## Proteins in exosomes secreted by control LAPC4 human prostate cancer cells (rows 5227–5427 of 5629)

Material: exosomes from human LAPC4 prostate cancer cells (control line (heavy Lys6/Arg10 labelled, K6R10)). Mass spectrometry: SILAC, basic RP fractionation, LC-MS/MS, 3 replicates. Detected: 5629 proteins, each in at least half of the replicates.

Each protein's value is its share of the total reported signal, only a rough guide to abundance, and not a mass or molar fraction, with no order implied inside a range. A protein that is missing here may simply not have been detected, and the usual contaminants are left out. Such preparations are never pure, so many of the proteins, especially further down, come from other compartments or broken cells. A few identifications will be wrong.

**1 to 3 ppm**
• ABCC5 – ATP-binding cassette sub-family C member 5 [O15440]; known location: basolateral cell membrane and Golgi
• ABCG2 – Broad substrate specificity ATP-binding cassette transporter ABCG2 [Q9UNQ0]; known location: cell membrane and apical cell membrane
• AFG1L – AFG1-like ATPase [Q8WV93]; known location: mitochondrion
• AKAP1 – A-kinase anchor protein 1, mitochondrial [Q92667]; known location: mitochondrion
• AKAP13 – A-kinase anchor protein 13 [Q12802]; known location: cytoplasm and cytosol
• ANKRD46 – Ankyrin repeat domain-containing protein 46 [Q86W74]; known location: membrane
• ARHGAP28 – Rho GTPase-activating protein 28 [Q9P2N2]
• ARHGEF40 – Rho guanine nucleotide exchange factor 40 [Q8TER5]; known location: cytoplasm
• BANP – Protein BANP [Q8N9N5]; known location: nucleus and cytoplasm
• DHX37 – Probable ATP-dependent RNA helicase DHX37 [Q8IY37]; known location: nucleus and nucleolus
• DYNC2I1 – Cytoplasmic dynein 2 intermediate chain 1 [Q8WVS4]; known location: cell projection and cilium
• EXT1 – Exostosin-1 [Q16394]; known location: Golgi and endoplasmic reticulum
• FLRT2 – Leucine-rich repeat transmembrane protein FLRT2 [O43155]; known location: cell membrane and endoplasmic reticulum
• FSTL1 – Follistatin-related protein 1 [Q12841]; known location: secreted
• GPAM – Glycerol-3-phosphate acyltransferase 1, mitochondrial [Q9HCL2]; known location: mitochondrion
• HEATR5B – HEAT repeat-containing protein 5B [Q9P2D3]; known location: cytoplasm and perinuclear region
• KDM5C/KDM5D – Lysine-specific demethylase 5C [P41229]; known location: nucleus
• LCAT – Phosphatidylcholine-sterol acyltransferase [P04180]; known location: secreted
• LCMT2 – tRNA wybutosine-synthesizing protein 4 [O60294]
• LRFN3 – Leucine-rich repeat and fibronectin type-III domain-containing protein 3 [Q9BTN0]; known location: cell membrane and cell projection
• LSM6 – U6 snRNA-associated Sm-like protein LSm6 [P62312]; known location: cytoplasm and nucleus
• MALSU1 – Mitochondrial assembly of ribosomal large subunit protein 1 [Q96EH3]; known location: mitochondrion
• MINDY3 – Ubiquitin carboxyl-terminal hydrolase MINDY-3 [Q9H8M7]; known location: nucleus
• MPO – Myeloperoxidase [P05164]; known location: lysosome
• MYORG – Myogenesis-regulating glycosidase [Q6NSJ0]; known location: nucleus and endoplasmic reticulum
• NCKIPSD – NCK-interacting protein with SH3 domain [Q9NZQ3]; known location: nucleus
• PANK2 – Pantothenate kinase 2, mitochondrial [Q9BZ23]; known location: mitochondrion and nucleus
• PDE9A – High affinity cGMP-specific 3',5'-cyclic phosphodiesterase 9A [O76083]; known location: cell projection and ruffle membrane
• PNMA2 – Paraneoplastic antigen Ma2 [Q9UL42]; known location: nucleus and nucleolus
• POLR1F – DNA-directed RNA polymerase I subunit RPA43 [Q3B726]; known location: nucleus and nucleolus
• POU2F1 – POU domain, class 2, transcription factor 1 [P14859]; known location: nucleus
• QPRT – Nicotinate-nucleotide pyrophosphorylase [carboxylating] [Q15274]
• RAB43 – Ras-related protein Rab-43 [Q86YS6]; known location: cytoplasmic vesicle and phagosome
• RNF214 – RING finger protein 214 [Q8ND24]
• SEC61G – Protein transport protein Sec61 subunit gamma [P60059]; known location: endoplasmic reticulum
• SETD3 – Actin-histidine N-methyltransferase [Q86TU7]; known location: cytoplasm and nucleus
• SFRP5 – Secreted frizzled-related protein 5 [Q5T4F7]; known location: secreted
• SNX30 – Sorting nexin-30 [Q5VWJ9]; known location: early endosome membrane
• TAF15 – TATA-binding protein-associated factor 2N [Q92804]; known location: nucleus and cytoplasm
• THADA – tRNA (32-2'-O)-methyltransferase regulator THADA [Q6YHU6]
• TRADD – Tumor necrosis factor receptor type 1-associated DEATH domain protein [Q15628]; known location: nucleus and cytoplasm
• USP32 – Ubiquitin carboxyl-terminal hydrolase 32 [Q8NFA0]; known location: Golgi

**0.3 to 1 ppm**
• ADAMTS5 – A disintegrin and metalloproteinase with thrombospondin motifs 5 [Q9UNA0]; known location: secreted and extracellular space
• ALKBH5 – RNA demethylase ALKBH5 [Q6P6C2]; known location: nucleus
• AMDHD2 – N-acetylglucosamine-6-phosphate deacetylase [Q9Y303]
• ANK2 – Ankyrin-2 [Q01484]; known location: cytoplasm and cytoskeleton
• ANPEP – Aminopeptidase N [P15144]; known location: cell membrane
• AP1S1 – AP-1 complex subunit sigma-1A [P61966]; known location: Golgi and cytoplasmic vesicle membrane
• AP4E1 – AP-4 complex subunit epsilon-1 [Q9UPM8]; known location: Golgi
• ARFGEF3 – Brefeldin A-inhibited guanine nucleotide-exchange protein 3 [Q5TH69]; known location: cytoplasm and cytoplasmic vesicle
• ARHGEF25 – Rho guanine nucleotide exchange factor 25 [Q86VW2]; known location: cell membrane and cytoplasm
• ARL10 – ADP-ribosylation factor-like protein 10 [Q8N8L6]
• AUH – Methylglutaconyl-CoA hydratase, mitochondrial [Q13825]; known location: mitochondrion
• BMP2K – BMP-2-inducible protein kinase [Q9NSY1]; known location: nucleus
• BRD1 – Bromodomain-containing protein 1 [O95696]; known location: nucleus and chromosome
• BRD3 – Bromodomain-containing protein 3 [Q15059]; known location: nucleus and chromosome
• C1GALT1C1 – C1GALT1-specific chaperone 1 [Q96EU7]; known location: membrane
• CAMK1D – Calcium/calmodulin-dependent protein kinase type 1D [Q8IU85]; known location: cytoplasm and nucleus
• CCBE1 – Collagen and calcium-binding EGF domain-containing protein 1 [Q6UXH8]; known location: secreted
• CCDC85C – Coiled-coil domain-containing protein 85C [A6NKD9]; known location: cell junction and tight junction
• CCN3 – CCN family member 3 [P48745]; known location: secreted and cytoplasm
• CDC20 – Cell division cycle protein 20 homolog [Q12834]; known location: cytoplasm and cytoskeleton
• CDK12 – Cyclin-dependent kinase 12 [Q9NYV4]; known location: nucleus
• CDKN2AIP – CDKN2A-interacting protein [Q9NXV6]; known location: nucleus and nucleoplasm
• CHD2 – Chromodomain-helicase-DNA-binding protein 2 [O14647]; known location: nucleus
• CHPF2 – Chondroitin sulfate glucuronyltransferase [Q9P2E5]; known location: Golgi
• CHST12 – Carbohydrate sulfotransferase 12 [Q9NRB3]; known location: Golgi
• CIAO3 – Cytosolic iron-sulfur assembly component 3 [Q9H6Q4]
• CLCN5 – H(+)/Cl(-) exchange transporter 5 [P51795]; known location: Golgi and endosome membrane
• CLEC11A – C-type lectin domain family 11 member A [Q9Y240]; known location: cytoplasm and secreted
• CLK4 – Dual specificity protein kinase CLK4 [Q9HAZ1]; known location: nucleus
• CNKSR2 – Connector enhancer of kinase suppressor of ras 2 [Q8WXI2]; known location: cytoplasm and membrane
• CNOT8 – CCR4-NOT transcription complex subunit 8 [Q9UFF9]; known location: cytoplasm and nucleus
• COL15A1 – Collagen alpha-1(XV) chain [P39059]; known location: secreted and extracellular space
• COMMD8 – COMM domain-containing protein 8 [Q9NX08]; known location: cytoplasm and nucleus
• CROT – Peroxisomal carnitine O-octanoyltransferase [Q9UKG9]; known location: peroxisome
• CSAD – Cysteine sulfinic acid decarboxylase [Q9Y600]
• CST3 – Cystatin-C [P01034]; known location: secreted
• DCLK1 – Serine/threonine-protein kinase DCLK1 [O15075]
• DDX56 – Probable ATP-dependent RNA helicase DDX56 [Q9NY93]; known location: nucleus and nucleolus
• DEPDC7 – DEP domain-containing protein 7 [Q96QD5]
• DHX32 – Putative pre-mRNA-splicing factor ATP-dependent RNA helicase DHX32 [Q7L7V1]; known location: nucleus and mitochondrion
• DPH1 – 2-(3-amino-3-carboxypropyl)histidine synthase subunit 1 [Q9BZG8]; known location: nucleus and cytoplasm
• DPP4 – Dipeptidyl peptidase 4 [P27487]; known location: secreted and cell membrane
• DYNC2I2 – Cytoplasmic dynein 2 intermediate chain 2 [Q96EX3]; known location: cytoplasm and cytoskeleton
• ECM1 – Extracellular matrix protein 1 [Q16610]; known location: secreted and extracellular space
• EIF2AK3 – Eukaryotic translation initiation factor 2-alpha kinase 3 [Q9NZJ5]; known location: endoplasmic reticulum
• EIF2AK4 – eIF-2-alpha kinase GCN2 [Q9P2K8]; known location: cytoplasm
• EIF4E2 – Eukaryotic translation initiation factor 4E type 2 [O60573]; known location: cytoplasm and p-body
• ERBB4 – Receptor tyrosine-protein kinase erbB-4 [Q15303]; known location: cell membrane and nucleus
• FBXL18 – F-box/LRR-repeat protein 18 [Q96ME1]
• FZD3 – Frizzled-3 [Q9NPG1]; known location: membrane and cell membrane
• GALNT16 – Polypeptide N-acetylgalactosaminyltransferase 16 [Q8N428]; known location: Golgi
• GINS4 – DNA replication complex GINS protein SLD5 [Q9BRT9]; known location: nucleus and chromosome
• GPAT4 – Glycerol-3-phosphate acyltransferase 4 [Q86UL3]; known location: endoplasmic reticulum
• GTF2H2C/GTF2H2 – General transcription factor IIH subunit 2-like protein [Q6P1K8]; known location: nucleus
• GYPC – Glycophorin-C [P04921]; known location: cell membrane
• HECA – Headcase protein homolog [Q9UBI9]
• HMGB3 – High mobility group protein B3 [O15347]; known location: nucleus and chromosome
• HSPA2 – Heat shock-related 70 kDa protein 2 [P54652]; known location: cytoplasm and cytoskeleton
• IFT46 – Intraflagellar transport protein 46 homolog [Q9NQC8]; known location: cytoplasm and cytoskeleton
• INTS9 – Integrator complex subunit 9 [Q9NV88]; known location: nucleus and cytoplasm
• ISCA1 – Iron-sulfur cluster assembly 1 homolog, mitochondrial [Q9BUE6]; known location: mitochondrion
• KAT5 – Histone acetyltransferase KAT5 [Q92993]; known location: nucleus and chromosome
• KDM3A – Lysine-specific demethylase 3A [Q9Y4C1]; known location: cytoplasm and nucleus
• KIF1B – Kinesin-like protein KIF1B [O60333]; known location: cytoplasm and cytoskeleton
• KLHL22 – Kelch-like protein 22 [Q53GT1]; known location: cytoplasm and cytosol
• KMT2D – Histone-lysine N-methyltransferase 2D [O14686]; known location: nucleus
• LHPP – Phospholysine phosphohistidine inorganic pyrophosphate phosphatase [Q9H008]; known location: cytoplasm and nucleus
• LMTK2 – Serine/threonine-protein kinase LMTK2 [Q8IWU2]; known location: membrane
• LRRC41 – Leucine-rich repeat-containing protein 41 [Q15345]
• LTBP1 – Latent-transforming growth factor beta-binding protein 1 [Q14766]; known location: secreted and extracellular space
• MAN2A2 – Alpha-mannosidase 2x [P49641]; known location: Golgi
• MAN2B2 – Epididymis-specific alpha-mannosidase [Q9Y2E5]; known location: secreted
• MED21 – Mediator of RNA polymerase II transcription subunit 21 [Q13503]; known location: nucleus
• MED27 – Mediator of RNA polymerase II transcription subunit 27 [Q6P2C8]; known location: nucleus
• METRNL – Meteorin-like protein [Q641Q3]; known location: secreted
• METTL1 – tRNA (guanine-N(7)-)-methyltransferase [Q9UBP6]; known location: nucleus
• MFN1 – Mitofusin-1 [Q8IWA4]; known location: mitochondrion and cytoplasm
• MIS18A – Protein Mis18-alpha [Q9NYP9]; known location: nucleus and chromosome
• MON1B – Vacuolar fusion protein MON1 homolog B [Q7L1V2]
• MSTO1 – Protein misato homolog 1 [Q9BUK6]; known location: mitochondrion and cytoplasm
• MTCL2 – Microtubule cross-linking factor 2 [O94964]; known location: cytoplasm and cytoskeleton
• MTERF1 – Transcription termination factor 1, mitochondrial [Q99551]; known location: mitochondrion
• MTFMT – Methionyl-tRNA formyltransferase, mitochondrial [Q96DP5]; known location: mitochondrion
• MTRF1L – Peptide chain release factor 1-like, mitochondrial [Q9UGC7]; known location: mitochondrion
• MYCBP2 – E3 ubiquitin-protein ligase MYCBP2 [O75592]; known location: nucleus and cell projection
• NBEAL2 – Neurobeachin-like protein 2 [Q6ZNJ1]; known location: endoplasmic reticulum
• NOM1 – Nucleolar MIF4G domain-containing protein 1 [Q5C9Z4]; known location: nucleus and nucleolus
• NSMCE4A – Non-structural maintenance of chromosomes element 4 homolog A [Q9NXX6]; known location: nucleus and chromosome
• NUDT16 – U8 snoRNA-decapping enzyme [Q96DE0]; known location: nucleus and nucleoplasm
• NUFIP2 – FMR1-interacting protein NUFIP2 [Q7Z417]; known location: nucleus and cytoplasm
• OSBPL1A – Oxysterol-binding protein-related protein 1 [Q9BXW6]; known location: late endosome
• OSGEP – tRNA N6-adenosine threonylcarbamoyltransferase [Q9NPF4]; known location: cytoplasm and nucleus
• OTULINL – Inactive ubiquitin thioesterase OTULINL [Q9NUU6]; known location: cytoplasm and endoplasmic reticulum
• PALM3 – Paralemmin-3 [A6NDB9]; known location: cytoplasm and cell membrane
• PARP2 – Poly [ADP-ribose] polymerase 2 [Q9UGN5]; known location: nucleus and chromosome
• PBLD – Phenazine biosynthesis-like domain-containing protein [P30039]
• PCGF1 – Polycomb group RING finger protein 1 [Q9BSM1]; known location: nucleus
• PEX1 – Peroxisomal ATPase PEX1 [O43933]; known location: cytoplasm and cytosol
• PGK2 – Phosphoglycerate kinase 2 [P07205]; known location: cytoplasm
• PI4KB – Phosphatidylinositol 4-kinase beta [Q9UBF8]; known location: endomembrane system and mitochondrion
• PIAS2 – E3 SUMO-protein ligase PIAS2 [O75928]; known location: nucleus and pml body
• PICK1 – PRKCA-binding protein [Q9NRD5]; known location: cytoplasm and perinuclear region
• PKN3 – Serine/threonine-protein kinase N3 [Q6P5Z2]; known location: nucleus and cytoplasm
• PLRG1 – Pleiotropic regulator 1 [O43660]; known location: nucleus
• PLXNB1 – Plexin-B1 [O43157]; known location: cell membrane and secreted
• POLR3E – DNA-directed RNA polymerase III subunit RPC5 [Q9NVU0]; known location: nucleus
• PTK2 – Focal adhesion kinase 1 [Q05397]; known location: cell junction and focal adhesion
• QPCT – Glutaminyl-peptide cyclotransferase [Q16769]; known location: secreted
• RALGAPA1 – Ral GTPase-activating protein subunit alpha-1 [Q6GYQ0]; known location: cytoplasm and nucleus
• RANGRF – Ran guanine nucleotide release factor [Q9HD47]; known location: nucleus and cytoplasm
• RB1CC1 – RB1-inducible coiled-coil protein 1 [Q8TDY2]; known location: nucleus and cytoplasm
• RBM19 – Probable RNA-binding protein 19 [Q9Y4C8]; known location: nucleus and nucleolus
• RBM6 – RNA-binding protein 6 [P78332]; known location: nucleus
• RCOR2 – REST corepressor 2 [Q8IZ40]; known location: nucleus
• REEP4 – Receptor expression-enhancing protein 4 [Q9H6H4]; known location: endoplasmic reticulum
• RGN – Regucalcin [Q15493]; known location: cytoplasm
• RIDA – 2-iminobutanoate/2-iminopropanoate deaminase [P52758]; known location: cytoplasm and nucleus
• RLF – Zinc finger protein Rlf [Q13129]; known location: nucleus
• RNF123 – E3 ubiquitin-protein ligase RNF123 [Q5XPI4]; known location: cytoplasm
• RNF130 – E3 ubiquitin-protein ligase RNF130 [Q86XS8]; known location: membrane and cytoplasm
• RUFY3 – Protein RUFY3 [Q7L099]; known location: cytoplasm and endomembrane system
• S100A1 – Protein S100-A1 [P23297]; known location: cytoplasm and sarcoplasmic reticulum
• SAV1 – Protein salvador homolog 1 [Q9H4B6]; known location: nucleus and cytoplasm
• SCAP – Sterol regulatory element-binding protein cleavage-activating protein [Q12770]; known location: endoplasmic reticulum and Golgi
• SERPINB8 – Serpin B8 [P50452]; known location: cytoplasm
• SH2D4A – SH2 domain-containing protein 4A [Q9H788]; known location: cytoplasm
• SLC25A36/SLC25A33 – Solute carrier family 25 member 36 [Q96CQ1]; known location: mitochondrion
• STARD3NL – STARD3 N-terminal-like protein [O95772]; known location: late endosome membrane
• STK11IP – Serine/threonine-protein kinase 11-interacting protein [Q8N1F8]; known location: cytoplasm
• STK3 – Serine/threonine-protein kinase 3 [Q13188]; known location: cytoplasm and nucleus
• TAF9B/TAF9 – Transcription initiation factor TFIID subunit 9B [Q9HBM6]; known location: nucleus
• TBC1D2B – TBC1 domain family member 2B [Q9UPU7]; known location: early endosome
• TCIRG1 – V-type proton ATPase 116 kDa subunit a 3 [Q13488]; known location: membrane
• TM7SF2 – Delta(14)-sterol reductase TM7SF2 [O76062]; known location: microsome membrane and endoplasmic reticulum
• TMEM131 – Transmembrane protein 131 [Q92545]; known location: membrane
• TMEM135 – Transmembrane protein 135 [Q86UB9]; known location: mitochondrion and peroxisome
• TMEM260 – Protein O-mannosyl-transferase TMEM260 [Q9NX78]; known location: endoplasmic reticulum and membrane
• TNIP1 – TNFAIP3-interacting protein 1 [Q15025]; known location: cytoplasm and nucleus
• TOR2A – Torsin-2A [Q5JU69]; known location: endoplasmic reticulum
• TP53BP1 – TP53-binding protein 1 [Q12888]; known location: nucleus and chromosome
• TRIP4 – Activating signal cointegrator 1 [Q15650]; known location: nucleus and cytoplasm
• TTC17 – Tetratricopeptide repeat protein 17 [Q96AE7]; known location: cytoplasm and cell membrane
• TXNDC16 – Thioredoxin domain-containing protein 16 [Q9P2K2]; known location: secreted and endoplasmic reticulum
• UBR7 – Putative E3 ubiquitin-protein ligase UBR7 [Q8N806]
• UNC13D – Protein unc-13 homolog D [Q70J99]; known location: cytoplasm and membrane
• UROC1 – Urocanate hydratase [Q96N76]
• VMO1 – Vitelline membrane outer layer protein 1 homolog [Q7Z5L0]; known location: secreted
• VRK3 – Serine/threonine-protein kinase VRK3 [Q8IV63]; known location: nucleus and cytoplasm
• WDR76 – WD repeat-containing protein 76 [Q9H967]
• ZBTB7A – Zinc finger and BTB domain-containing protein 7A [O95365]; known location: nucleus
• ZC3HC1 – Zinc finger C3HC-type protein 1 [Q86WB0]; known location: nucleus
• ZFC3H1 – Zinc finger C3H1 domain-containing protein [O60293]; known location: nucleus
• ZFYVE1 – Zinc finger FYVE domain-containing protein 1 [Q9HBF4]; known location: Golgi and endoplasmic reticulum
• ZFYVE16 – Zinc finger FYVE domain-containing protein 16 [Q7Z3T8]; known location: cytoplasm and early endosome membrane
• ZMYND8 – MYND-type zinc finger-containing chromatin reader ZMYND8 [Q9ULU4]; known location: nucleus and chromosome
• ZNF579 – Zinc finger protein 579 [Q8NAF0]; known location: nucleus
• ZNF687 – Zinc finger protein 687 [Q8N1G0]; known location: cytoplasm and nucleus
• ZWINT – Outer kinetochore KNL1 complex subunit ZWINT [O95229]; known location: nucleus and chromosome
• ZYG11B – Protein zyg-11 homolog B [Q9C0D3]; known location: cytoplasm